== Mus musculus Protein Wiz (Wiz) ==

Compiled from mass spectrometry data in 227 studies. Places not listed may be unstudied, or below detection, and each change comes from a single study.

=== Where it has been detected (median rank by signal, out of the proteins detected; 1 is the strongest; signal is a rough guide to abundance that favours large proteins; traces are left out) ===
MIN6 cells	#990 of 8300 (1 study)
E0771 cells	#980 of 6000 (1 study)
neocortex	#1000 of 5100 (1 study)
retinal progenitor cells	#970 of 4700 (1 study)
blood progenitor cells	#1300 of 8300 (1 study)
anterior presomitic mesoderm	#1700 of 7500 (1 study)
cortical neurons (Mus musculus with West Nile virus)	#1300 of 4800 (1 study)
KP-1 cells	#1200 of 3600 (1 study)
somites	#1700 of 7500 (1 study)
head	#1600 of 5800 (1 study)
lung tumor	#1400 of 4400 (1 study)
posterior presomitic mesoderm	#1800 of 7400 (1 study)
T cells	#1700 of 6800 (2 studies, 1100 to 2300)
Hoxb8 progenitor cells	#1500 of 4800 (1 study)
neuroblastoma tumor	#2000 of 8200 (2 studies, 1900 to 2100)
embryo head	#1900 of 7400 (1 study)
inhibitory forebrain neurons	#1400 of 3800 (1 study)
muscle stem cells	#1800 of 5900 (2 studies, 440 to 3200)
activated B cells	#2200 of 7800 (2 studies, 2000 to 2400)
intestinal crypts	#1600 of 4100 (1 study)
cerebral microvessels	#1200 of 2300 (1 study)
hepatoma cells	#2400 of 8600 (1 study)
B16-F10 cells	#2200 of 7400 (1 study)
embryonic cerebral cortex	#2000 of 6200 (2 studies, 1700 to 2300)
peritoneal mast cells	#1800 of 4700 (1 study)
calvaria	#1800 of 4600 (1 study)
embryo	#2000 of 5700 (1 study)
LM3 cells	#2000 of 5800 (1 study)
MH22a cells	#2100 of 6300 (1 study)
ML-1 cells	#2200 of 7000 (1 study)
AML cells	#2000 of 5600 (1 study)
spermatocytes	#2300 of 7000 (1 study)
bone marrow pro/pre-B cells	#1800 of 4200 (1 study)
KPK cells	#1700 of 3700 (1 study)
B cells	#2300 of 6800 (2 studies, 1600 to 3000)
primary myoblasts	#2000 of 5000 (2 studies, 1700 to 2300)
immortalized bone marrow-derived macrophages	#2200 of 6300 (1 study)
CGR8 cells	#2200 of 6000 (1 study)
naive CD4+ T cells	#1900 of 4200 (2 studies, 1700 to 2000)
CLU177 cells	#1800 of 4100 (1 study)
Neuro-2a cells	#2400 of 6900 (3 studies, 1600 to 3300)
Th2 cells	#2500 of 7200 (2 studies, 2000 to 3000)
spleen B cells	#2300 of 5900 (2 studies, 1900 to 2600)
preMegE bone marrow progenitors	#1900 of 4200 (1 study)
mIMCD-3 cells	#2100 of 5100 (2 studies, 1700 to 2500)
spinal cord neural stem cells	#2200 of 5400 (1 study)
BMA3.1A7 cells	#2200 of 5500 (1 study)
ovary	#2500 of 6900 (2 studies)
embryonic fibroblasts	#2500 of 6800 (13 studies, middle half 2200 to 3800)
spinal cord stem cell cultures	#2100 of 4900 (1 study)
colon epithelium (Mus musculus with Citrobacter rodentium)	#2400 of 6300 (1 study)
J774A.1 cells	#2400 of 5900 (1 study)
preCFU-E bone marrow progenitors	#2000 of 4400 (1 study)
Pfa1 cells	#2000 of 4100 (1 study)
NIH-3T3 cells	#2600 of 6800 (3 studies, 1900 to 4300)
GT1-7 cells	#2000 of 4200 (1 study)
activated CD4+ T cells	#2200 of 4800 (1 study)
skeletal muscle	#1900 of 3400 (2 studies, 1600 to 2200)
MEF cells	#2300 of 5100 (1 study)
cortical GFP-negative cells	#2200 of 4700 (1 study)
pancreatic epithelial cells	#2400 of 5400 (1 study)
fibroblasts	#2600 of 6400 (2 studies, 1500 to 3700)
MutuDC cells	#2700 of 6400 (1 study)
neural stem cells	#2100 of 4000 (3 studies, 1400 to 2300)
lymph node T cells	#2800 of 7000 (1 study)
B16 cells	#2500 of 5600 (1 study)
CD4+ T cells	#2900 of 7100 (6 studies, 2500 to 3800)
spleen	#3100 of 8300 (5 studies, 650 to 4700)
lung adenocarcinoma cells	#2600 of 5500 (1 study)
mini-oocytes	#2700 of 6000 (1 study)
Ba/F3 cells	#2600 of 5300 (2 studies, 2100 to 3000)
retina	#2900 of 6500 (4 studies, 2100 to 3600)
pancreatic cancer cells	#3000 of 7100 (1 study)
CD8+ T cells	#2900 of 6800 (9 studies, middle half 2700 to 3500)
induced regulatory T cells	#2200 of 3800 (1 study)
thymus	#3200 of 7900 (2 studies, 3100 to 3300)
spermatogonia	#2800 of 5900 (2 studies, 2400 to 3200)
forepaw	#2200 of 3500 (1 study)
embryonic stem cells	#2700 of 5100 (16 studies, middle half 2200 to 3000)
Hepa 1-6 cells	#3400 of 7800 (1 study)
IMG microglial cells	#3400 of 7700 (2 studies)
RAW264.7 cells	#2900 of 5700 (2 studies, 2500 to 3400)
pluripotent stem cells	#3200 of 7000 (1 study)
cytotoxic T cells	#3100 of 6600 (5 studies, 2600 to 3400)
glomeruli	#3900 of 9700 (1 study)
microglia	#3200 of 6700 (4 studies, 2600 to 3700)
gastruloids	#2900 of 5500 (1 study)
cortical neurons	#3100 of 6000 (5 studies, 1400 to 5000)
lung fibroblasts	#3400 of 7100 (1 study)
natural killer cells	#2800 of 4600 (1 study)
mast cells	#3300 of 6600 (1 study)
iKras PDAC cells	#2900 of 5100 (1 study)
bone marrow-derived macrophages	#3600 of 7800 (3 studies, 3500 to 4000)
pancreas	#3700 of 7900 (1 study)
bone marrow inflammatory monocytes	#3400 of 6700 (1 study)
marginal zone B cells	#2900 of 4900 (1 study)
bEnd.3 cells	#3100 of 5600 (1 study)
splenic marginal zone B cells	#2900 of 4900 (1 study)
colon epithelial cells	#3600 of 7300 (2 studies, 3100 to 4000)
skin fibroblasts	#3100 of 5400 (1 study)
naive CD8+ T cells	#2900 of 4700 (2 studies)
BV-2 cells	#3400 of 6200 (3 studies, 2800 to 5500)
bone marrow monocytes	#2800 of 4200 (1 study)
femur	#3500 of 6200 (1 study)
C2C12 cells	#3500 of 6100 (2 studies, 3400 to 3500)
LLC cells	#3300 of 5500 (1 study)
liver	#4000 of 7800 (5 studies, 1800 to 5600)
intestinal epithelial cells	#3900 of 7300 (1 study)
podocytes	#4000 of 7400 (1 study)
immortalized macrophages	#3300 of 4900 (1 study)
cardiac outflow tract	#3700 of 6200 (1 study)
hepatocytes	#3900 of 7100 (2 studies, 3600 to 4300)
forearm bone	#3700 of 6400 (1 study)
lung	#4300 of 8400 (3 studies, 3500 to 5600)
peritoneal exudate cells	#3300 of 4700 (1 study)
colon	#4500 of 8800 (3 studies, 4100 to 5700)
blood myeloid cells	#3800 of 6000 (1 study)
testis	#4500 of 8400 (3 studies, 3900 to 4800)
Th17 cells	#3800 of 6000 (1 study)
tenocytes	#3900 of 6200 (1 study)
glomerulus	#4200 of 6300 (3 studies, 3300 to 4700)
pelvis	#4200 of 6100 (1 study)
cerebellum	#4600 of 7000 (2 studies, 4600 to 4700)
kidney	#5200 of 8200 (3 studies, 3600 to 5200)
primary neurons	#5600 of 9200 (1 study)
kidney glomerulus	#5600 of 8800 (1 study)
pancreatic islets	#5600 of 8500 (2 studies, 5300 to 5900)
brain	#5800 of 8900 (4 studies, 3700 to 6700)

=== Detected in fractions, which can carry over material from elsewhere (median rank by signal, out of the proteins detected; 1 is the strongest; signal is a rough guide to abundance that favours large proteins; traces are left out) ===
striatum, synaptic membranes	#170 of 3000 (1 study)
prefrontal cortex, synaptic membranes	#320 of 3100 (1 study)
cerebellum, synaptic membranes	#380 of 3000 (1 study)
pluripotent stem cells, chromatin	#540 of 5600 (1 study)
hippocampus, synaptic membranes	#420 of 2900 (1 study)
embryonic fibroblasts, chromatin gradient fraction 4	#420 of 1900 (1 study)
embryonic fibroblasts, chromatin gradient fraction 2	#450 of 1900 (1 study)
early differentiated embryonic stem cells, chromatin	#760 of 4200 (1 study)
embryonic stem cells, mitotic chromosomes	#660 of 3100 (1 study)
forebrain excitatory neurons, nucleus	#550 of 2100 (1 study)
C2C12 cells, nucleus	#930 of 5800 (1 study)
epiblast stem cells, chromatin	#830 of 4000 (1 study)
embryonic stem cells, nucleus	#930 of 4900 (2 studies, 660 to 1200)
embryonic stem cells, chromatin	#790 of 3500 (5 studies, 360 to 820)
embryonic stem cells, nuclear extract	#880 of 3800 (1 study)
pancreas, soluble fraction	#980 of 4000 (1 study)

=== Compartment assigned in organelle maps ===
nucleus, including nuclear pore complex	cortical neurons
nuclear pore complex/nuclear	primary neurons
nuclear chromatin	E14TG2a cells
chromatin	E14TG2a cells

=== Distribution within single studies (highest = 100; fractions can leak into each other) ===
microglia 100, BV-2 cells 21, cultured microglia 5
fractions of neural stem cells: nucleus 100, whole 24, cytosol 3

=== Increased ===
8-cell embryo vs 4-cell embryo — mouse oocytes and preimplantation embryos — quantified only in 8-cell (n=3)
LPS + IL-4 stimulation vs naive — primary B cells from mouse lymph nodes, activated in culture — 1.9x (n=3)
activated vs naive — primary B cells from mouse lymph nodes — 2.6x (n=3)
LPS and IL-4 (24 h) vs naive — CD19+ B cells sorted from lymph nodes of adult C57BL/6 mice — 1.6x (n=3)
anti-CD40 + IL-4 (40 h) vs naive — B cells purified from lymph nodes of adult C57BL/6 mice — 2.2x (n=3)
anti-IgM + anti-CD40 + IL-4 (40 h) vs naive — B cells purified from lymph nodes of adult C57BL/6 mice — 1.8x (n=3)
anti-IgM + IL-4 (40 h) vs naive — B cells purified from lymph nodes of adult C57BL/6 mice — 2.3x (n=3)
DSS colitis day 80 vs healthy — decellularized extracellular matrix of colon from mice — 2.9x (n=5)
wild-type C. rodentium-attached cells (6 dpi) vs uninfected — EpCAM+ colonic epithelial cells sorted from distal colon of C57BL/6 mice — 1.3x (n=3)
CRM12 C. rodentium-attached cells (6 dpi) vs uninfected — EpCAM+ colonic epithelial cells sorted from distal colon of C57BL/6 mice — 1.4x (n=3)
CYLD-deficient vs wild-type, day 4 of reprogramming — mouse embryonic fibroblasts and early iPSC colonies during reprogramming with Yamanaka factors — 1.6x (n=3)
72 h vs 0 h — mouse embryonic stem cell-derived gastruloids — 2.1x (n=3)
96 h vs 0 h — mouse embryonic stem cell-derived gastruloids — 1.8x (n=3)
120 h vs 0 h — mouse embryonic stem cell-derived gastruloids — 2.5x (n=3)
wild-type Citrobacter rodentium infection vs uninfected — intestinal epithelial cells isolated from the colon of mice — 1.5x (n=2)
Pkp2 conditional knockout vs control — right ventricle of mice — 1.3x (n=5)
round spermatids vs late diplotene spermatocytes — sorted male germ cells from mouse testis — 4x (n=3)

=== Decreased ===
Compound 27 Elovl1 inhibitor (7 days) vs vehicle — membrane fraction of bone marrow cells from INR leukemic mice co-cultured with bone marrow endothelial cells — 2.2x (n=3)
4 weeks vs 1 week of age — brain of C57BL/6J mice — 2.9x (n=9)
C. rodentium-attached vs non-attached cells, wild-type infection at 6 dpi — EpCAM+ colonic epithelial cells sorted from distal colon of C57BL/6 mice — 1.4x (n=3)
epiblast-like stem cells (72 h) vs 2iL ground state — mouse E14Tg2a embryonic stem cells — 1.5x (n=3)
differentiated enterocyte-like state (Wnt inhibition with IWP-2) vs crypt-like state (Wnt stimulation with CHIR99021) — mini-gut organoids grown from mouse Lgr5+ intestinal stem cells in Matrigel — 3.8x (n=3)
differentiated (Wnt inhibition, IWP-2) vs crypt-like (Wnt stimulation, CHIR99021) — mini-gut organoids grown in Matrigel from mouse Lgr5+ intestinal stem cells — 3.6x (n=3)
4 weeks vs 1 week of age — kidney of C57BL/6J mice — 2.2x (n=10)
IgE and IL-4 vs untreated — cultured primary mouse mast cells — 1.6x (n=4)
IL-4 and IL-33 vs untreated — cultured primary mouse mast cells — 1.6x (n=4)
IgE, IL-4 and IL-33 vs untreated — cultured primary mouse mast cells — 2.2x (n=4)
14-week-old vs 4-week-old females — sciatic nerve of C57BL/6J mice — 2.2x (n=3)
imiquimod with vehicle gel vs vehicle gel only — back skin of adult mice — 1.5x (n=6)
zygotene vs leptotene spermatocytes — sorted male germ cells from mouse testis — 2.7x (n=3)
early diplotene vs late pachytene spermatocytes — sorted male germ cells from mouse testis — 4.2x (n=3)
cold (5 °C) vs thermoneutral (30 °C), 3 weeks — subcutaneous white adipose tissue of male C57BL/6J mice — 1.8x (n=5)

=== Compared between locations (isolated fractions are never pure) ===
brain capillary fraction vs whole brain lysate — Mus musculus — 3.3x higher (n=4)
BFP-positive vs reporter-negative cells — FACS-sorted cells from mouse embryonic stem cell-derived gastruloids — 1.5x lower (n=3)
nucleus vs whole cell input — mouse neural stem cells — 4.3x higher (n=4)
nucleus vs cytosol — mouse neural stem cells — 39x higher (n=4)
tendon vs central muscle — soleus muscle of mice, dissected into parts — 7.6x lower (n=4)

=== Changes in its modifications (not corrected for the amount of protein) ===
S1016 phosphorylation (O88286): insulin (100 nM, 10 min) vs no insulin, in control cells — mouse 3T3-L1 adipocytes differentiated in culture — 16x higher (n=6)
S1016 phosphorylation (O88286): chronic insulin vs untreated, both insulin-stimulated — mouse 3T3-L1 adipocytes differentiated in culture — 4.3x lower (n=4)
S1016 phosphorylation (O88286): TNF vs untreated, both insulin-stimulated — mouse 3T3-L1 adipocytes differentiated in culture — 2.7x lower (n=4)
S1016 phosphorylation (O88286): antimycin A vs untreated, both insulin-stimulated — mouse 3T3-L1 adipocytes differentiated in culture — 1.6x lower (n=4)
S1016 phosphorylation (O88286): HBSS starvation (1 h) vs fed DMEM, in ULK1-re-expressing cells — ULK1/ULK2 double knockout mouse embryonic fibroblasts — 2.1x lower (n=5)
S1016 phosphorylation (O88286): 4OHT induction of cRAF-ErT2 (2 h) vs non-induced, both with DMSO — Erk1-knockout, Erk2-null mouse embryonic stem cells expressing analogue-sensitive Erk2 Q103A and inducible cRAF-ErT2 — 2.2x higher (n=3)
S1029 phosphorylation (O88286): insulin stimulation vs no insulin, both untreated — 3T3-L1 adipocytes differentiated in culture from fibroblasts — 3x higher (n=4)
S1029 phosphorylation (O88286): insulin (100 nM, 10 min) vs no insulin, in control cells — mouse 3T3-L1 adipocytes differentiated in culture — 1.9x higher (n=6)
S1029 phosphorylation (O88286): insulin (100 nM, 10 min) vs no insulin, in dexamethasone-treated cells — mouse 3T3-L1 adipocytes differentiated in culture — 2.5x higher (n=4)
S1029 phosphorylation (O88286): chronic insulin vs untreated, both insulin-stimulated — mouse 3T3-L1 adipocytes differentiated in culture — 1.8x lower (n=4)
S1029 phosphorylation (O88286): ruxolitinib and EPO vs EPO alone, wild-type JAK2 — mouse Ba/F3 pro-B cells expressing JAK2 — 2.7x lower (n=4)
S1029 phosphorylation (O88286): MEK inhibitor vs DMSO — mouse Ba/F3 pro-B cells expressing JAK2 V617F — 1.7x lower (n=4)
S1029 phosphorylation (O88286): quizartinib (24 h) vs untreated — mouse Ba/F3 cells expressing FLT3-ITD with the insertion in the juxtamembrane domain — 1.8x lower (n=4)
S1029 phosphorylation (O88286): HBSS starvation (1 h) vs fed DMEM, in ULK1-re-expressing cells — ULK1/ULK2 double knockout mouse embryonic fibroblasts — 2.3x lower (n=5)
S1029 phosphorylation (O88286): pilocarpine-induced status epilepticus vs mock treatment, both 4 h after, diazepam given to both — hippocampus of adult male C57BL/6N mice — 1.3x higher (n=4)
S1029 phosphorylation (O88286): 32 °C vs 37 °C, both in 350 mOsm/l medium — quiescent primary lung fibroblasts from mice, grown to confluence in culture — 1.8x lower (n=2)
S1029 phosphorylation (O88286): day 3 vs day 1 after plating, wild-type Erk1 — mouse NIH3T3 cell clones stably expressing human Erk1 — 2.7x lower (n=3)
S1029 phosphorylation (O88286): day 3 vs day 1 after plating, Erk1 R84H — mouse NIH3T3 cell clones stably expressing human Erk1 — 2.7x lower (n=3)
S1039 phosphorylation (O88286): dexamethasone vs untreated, both insulin-stimulated — mouse 3T3-L1 adipocytes differentiated in culture — 1.8x lower (n=4)
S1039 phosphorylation (O88286): 4OHT induction of cRAF-ErT2 (2 h) vs non-induced, both with DMSO — Erk1-knockout, Erk2-null mouse embryonic stem cells expressing analogue-sensitive Erk2 Q103A and inducible cRAF-ErT2 — 2.1x higher (n=3)
S1043 phosphorylation (O88286): dexamethasone vs untreated, both insulin-stimulated — mouse 3T3-L1 adipocytes differentiated in culture — 1.9x lower (n=4)
S1043 phosphorylation (O88286): 32 °C vs 37 °C, both in 350 mOsm/l medium — quiescent primary lung fibroblasts from mice, grown to confluence in culture — 1.5x lower (n=2)
S1045 phosphorylation (O88286): insulin stimulation vs no insulin, both untreated — 3T3-L1 adipocytes differentiated in culture from fibroblasts — 1.9x higher (n=4)
S1045 phosphorylation (O88286): insulin (100 nM, 10 min) vs no insulin, in control cells — mouse 3T3-L1 adipocytes differentiated in culture — 2.3x higher (n=6)
S1045 phosphorylation (O88286): insulin (100 nM, 10 min) vs no insulin, in dexamethasone-treated cells — mouse 3T3-L1 adipocytes differentiated in culture — 2.7x higher (n=4)
S1045 phosphorylation (O88286): insulin (100 nM, 10 min) vs no insulin, in antimycin A-treated cells — mouse 3T3-L1 adipocytes differentiated in culture — 1.8x higher (n=4)
S1045 phosphorylation (O88286): EPO vs untreated, wild-type JAK2 — mouse Ba/F3 pro-B cells expressing JAK2 — 2x higher (n=4)
S1045 phosphorylation (O88286): 30 min of epiblast-like cell induction vs untreated — mouse embryonic stem cells (E14TG2a) differentiated towards epiblast-like cells — 2.6x higher (n=4)
S1045 phosphorylation (O88286): day 3 vs day 1 after plating, wild-type Erk1 — mouse NIH3T3 cell clones stably expressing human Erk1 — 2.1x lower (n=3)
S1045 phosphorylation (O88286): day 3 vs day 1 after plating, Erk1 R84H — mouse NIH3T3 cell clones stably expressing human Erk1 — 2.6x lower (n=3)
S1045 phosphorylation (O88286): BVD-523 vs no inhibitor, Erk1 R84S, day 3 — mouse NIH3T3 cell clones stably expressing human Erk1 — 3x lower (n=3)
S1050 phosphorylation (O88286): insulin (100 nM, 10 min) vs no insulin, in control cells — mouse 3T3-L1 adipocytes differentiated in culture — 2.5x higher (n=6)
S1050 phosphorylation (O88286): insulin (100 nM, 10 min) vs no insulin, in dexamethasone-treated cells — mouse 3T3-L1 adipocytes differentiated in culture — 2.6x higher (n=4)
S1050 phosphorylation (O88286): chronic insulin vs untreated, both insulin-stimulated — mouse 3T3-L1 adipocytes differentiated in culture — 2x lower (n=4)
S1050 phosphorylation (O88286): antimycin A vs untreated, both insulin-stimulated — mouse 3T3-L1 adipocytes differentiated in culture — 1.9x lower (n=4)
S1050 phosphorylation (O88286): EPO vs untreated, wild-type JAK2 — mouse Ba/F3 pro-B cells expressing JAK2 — 1.6x higher (n=4)
S1112 phosphorylation (O88286): etoposide (0.5 µM, 4 h) vs untreated — mouse embryonic stem cells grown in SILAC medium — 2.6x lower (n=2)
S1139 phosphorylation (O88286): HBSS starvation (1 h) vs fed DMEM, in ULK1-re-expressing cells — ULK1/ULK2 double knockout mouse embryonic fibroblasts — 1.6x lower (n=5)
S1160 phosphorylation (O88286): insulin (100 nM, 10 min) vs no insulin, in dexamethasone-treated cells — mouse 3T3-L1 adipocytes differentiated in culture — 6.8x lower (n=4)
S1160 phosphorylation (O88286): EPO vs untreated, wild-type JAK2 — mouse Ba/F3 pro-B cells expressing JAK2 — 2.9x higher (n=4)
S1167 phosphorylation (O88286): Ybx1 shRNA knockdown vs non-targeting shRNA — mouse Ba/F3 pro-B cells expressing JAK2 V617F — 1.7x higher (n=4)
S1167 phosphorylation (O88286): HBSS starvation (1 h) vs fed DMEM, in ULK1-re-expressing cells — ULK1/ULK2 double knockout mouse embryonic fibroblasts — 1.7x lower (n=5)
S1167 phosphorylation (O88286): cisplatin (5 µM, 4 h) vs untreated — mouse embryonic stem cells grown in SILAC medium — 1.5x lower (n=6)
S1167 phosphorylation (O88286): etoposide (0.5 µM, 4 h) vs untreated — mouse embryonic stem cells grown in SILAC medium — 1.9x lower (n=2)
S1179 phosphorylation (O88286): Ybx1 shRNA knockdown vs non-targeting shRNA — mouse Ba/F3 pro-B cells expressing JAK2 V617F — 2.2x lower (n=4)
S1179 phosphorylation (O88286): HBSS starvation (1 h) vs fed DMEM, in ULK1-re-expressing cells — ULK1/ULK2 double knockout mouse embryonic fibroblasts — 2x lower (n=5)
S1184 phosphorylation (O88286): HBSS starvation (1 h) vs fed DMEM, in ULK1-re-expressing cells — ULK1/ULK2 double knockout mouse embryonic fibroblasts — 1.9x lower (n=5)
S1188 phosphorylation (O88286): HBSS starvation (1 h) vs fed DMEM, in ULK1-re-expressing cells — ULK1/ULK2 double knockout mouse embryonic fibroblasts — 2.3x lower (n=5)
S1296 phosphorylation (O88286): etoposide (0.5 µM, 4 h) vs untreated — mouse embryonic stem cells grown in SILAC medium — 4.3x lower (n=2)
S1342 and/or S1347 phosphorylation (O88286): EPO vs untreated, wild-type JAK2 — mouse Ba/F3 pro-B cells expressing JAK2 — 2.4x higher (n=4)
S1347 phosphorylation (O88286): insulin (100 nM, 10 min) vs no insulin, in control cells — mouse 3T3-L1 adipocytes differentiated in culture — quantified only in control insulin (n=6)
S1347 phosphorylation (O88286): insulin (100 nM, 10 min) vs no insulin, in dexamethasone-treated cells — mouse 3T3-L1 adipocytes differentiated in culture — quantified only in dex insulin (n=4)
S1347 phosphorylation (O88286): insulin (100 nM, 10 min) vs no insulin, in MPQ-treated cells — mouse 3T3-L1 adipocytes differentiated in culture — quantified only in MPQ insulin (n=4)
S1347 phosphorylation (O88286): TNF vs untreated, both insulin-stimulated — mouse 3T3-L1 adipocytes differentiated in culture — 1.9x lower (n=4)
S1347 phosphorylation (O88286): antimycin A vs untreated, both insulin-stimulated — mouse 3T3-L1 adipocytes differentiated in culture — 2.4x lower (n=4)
S1351 phosphorylation (O88286): TNF vs untreated, both insulin-stimulated — mouse 3T3-L1 adipocytes differentiated in culture — 1.9x lower (n=4)
S1368 phosphorylation (O88286): Ybx1 shRNA knockdown vs non-targeting shRNA — mouse Ba/F3 pro-B cells expressing JAK2 V617F — 2.2x higher (n=4)
S1370 phosphorylation (O88286): BCNU and auranofin (2 h) vs untreated, both stimulated with insulin — 3T3-L1 adipocytes differentiated in culture from fibroblasts — 2.4x higher (n=4)
S1370 phosphorylation (O88286): insulin (100 nM, 10 min) vs no insulin, in control cells — mouse 3T3-L1 adipocytes differentiated in culture — 3.3x higher (n=6)
S1370 phosphorylation (O88286): insulin (100 nM, 10 min) vs no insulin, in MPQ-treated cells — mouse 3T3-L1 adipocytes differentiated in culture — 3.3x higher (n=4)
S1370 phosphorylation (O88286): chronic insulin vs untreated, both insulin-stimulated — mouse 3T3-L1 adipocytes differentiated in culture — 2.2x lower (n=4)
S1370 phosphorylation (O88286): HBSS starvation (1 h) vs fed DMEM, in ULK1-re-expressing cells — ULK1/ULK2 double knockout mouse embryonic fibroblasts — 1.9x lower (n=5)
S1370 phosphorylation (O88286): etoposide (0.5 µM, 4 h) vs untreated — mouse embryonic stem cells grown in SILAC medium — 1.9x lower (n=2)
S1370 phosphorylation (O88286): day 3 vs day 1 after plating, wild-type Erk1 — mouse NIH3T3 cell clones stably expressing human Erk1 — 4x lower (n=3)
S1370 phosphorylation (O88286): day 3 vs day 1 after plating, Erk1 R84H — mouse NIH3T3 cell clones stably expressing human Erk1 — 3.3x lower (n=3)
S1370 phosphorylation (O88286): day 3 vs day 1 after plating, Erk1 R84S — mouse NIH3T3 cell clones stably expressing human Erk1 — 3.5x lower (n=3)
S1550 phosphorylation (O88286): 32 °C vs 37 °C, both in 350 mOsm/l medium — quiescent primary lung fibroblasts from mice, grown to confluence in culture — 1.3x lower (n=2)
S1550 phosphorylation (O88286): day 3 vs day 1 after plating, wild-type Erk1 — mouse NIH3T3 cell clones stably expressing human Erk1 — 3.2x lower (n=3)
T1049 phosphorylation (O88286): dexamethasone vs untreated, both insulin-stimulated — mouse 3T3-L1 adipocytes differentiated in culture — 2.1x lower (n=4)
T1049 phosphorylation (O88286): EPO vs untreated, wild-type JAK2 — mouse Ba/F3 pro-B cells expressing JAK2 — 7.4x higher (n=4)
T1049 phosphorylation (O88286): ruxolitinib and EPO vs EPO alone, wild-type JAK2 — mouse Ba/F3 pro-B cells expressing JAK2 — 1.9x lower (n=4)
T1049 phosphorylation (O88286): BVD-523 vs no inhibitor, Erk1 R84S, day 3 — mouse NIH3T3 cell clones stably expressing human Erk1 — 5.1x lower (n=3)
T1549 phosphorylation (O88286): 4OHT induction of cRAF-ErT2 (2 h) vs non-induced, both with DMSO — Erk1-knockout, Erk2-null mouse embryonic stem cells expressing analogue-sensitive Erk2 Q103A and inducible cRAF-ErT2 — 1.4x higher (n=3)